# Sus scrofa sarcalumenin isoform X3 (XP_020942363.1)

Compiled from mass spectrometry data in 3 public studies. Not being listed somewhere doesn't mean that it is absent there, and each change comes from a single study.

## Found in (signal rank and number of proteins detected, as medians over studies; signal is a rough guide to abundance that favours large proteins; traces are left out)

- skeletal muscle (thigh) [no. 59 of 1700 (1 study)]
- skeletal muscle (upper arm) [no. 59 of 1600 (1 study)]
- skeletal muscle [no. 74 of 1800 (2 studies, 62 to 85)]
- triceps brachii muscle [no. 64 of 950 (1 study)]
- biceps femoris muscle [no. 65 of 910 (1 study)]
- heart [no. 92 of 1300 (2 studies, 62 to 120)]

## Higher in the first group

- differentiated vs proliferating, DMD [satellite cells isolated from skeletal muscle of 3-day-old pigs and expanded in culture]: 19× (n=4)